Title: Metabolites identified in red cherry tomato (Solanum lycopersicum) fruit by LC-MS/MS

Small red cherry tomatoes were extracted with ethanol and the extract analysed by reversed-phase LC-MS/MS in positive ion mode. Compounds were identified by matching their fragment spectra to spectral libraries.

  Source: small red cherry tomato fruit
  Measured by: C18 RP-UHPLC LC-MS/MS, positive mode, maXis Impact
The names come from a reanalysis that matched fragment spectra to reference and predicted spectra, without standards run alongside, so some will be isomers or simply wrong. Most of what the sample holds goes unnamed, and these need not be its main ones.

  Feruloylagmatine
  Feruloylputrescine
  Feruloyltyramine
  Guanine
  Phenylalanine
  Tryptophan

Three of the matches are feruloyl amides, in which ferulic acid is joined to agmatine, putrescine or tyramine. Such amides are phenolic compounds associated with plant defence and are reported in Solanaceae.